Oryza sativa Os02g0284600 60S ribosomal protein L27 [Q6K4T1]

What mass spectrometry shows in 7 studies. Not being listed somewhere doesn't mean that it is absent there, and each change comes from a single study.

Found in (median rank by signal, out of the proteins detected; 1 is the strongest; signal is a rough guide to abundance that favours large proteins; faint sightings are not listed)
  seed  rank 170 of 6000 (1 study)
  cultured cells  rank 350 of 1900 (1 study)
  seedling  rank 1100 of 4200 (1 study)
  leaf  rank 1800 of 7700 (4 studies, 930 to 4100)
  shoot (Oryza sativa with Rhizoctonia solani)  rank 1400 of 4300 (1 study)
  shoot  rank 1600 of 4300 (1 study)

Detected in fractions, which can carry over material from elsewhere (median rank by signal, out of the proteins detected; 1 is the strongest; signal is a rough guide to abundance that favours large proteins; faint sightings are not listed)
  shoot, extracellular vesicles  rank 400 of 3900 (1 study)
  shoot, extracellular vesicles (Oryza sativa with Rhizoctonia solani)  rank 390 of 3300 (1 study)

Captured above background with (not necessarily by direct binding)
  pull-down from GPX1-overexpressing line vs wild type — pull-downs from native extracts of 2-week-old rice seedlings — 3.1-fold (n=3)

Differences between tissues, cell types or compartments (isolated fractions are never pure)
  seed vs leaf — Oryza sativa — 9.5-fold higher (n=3)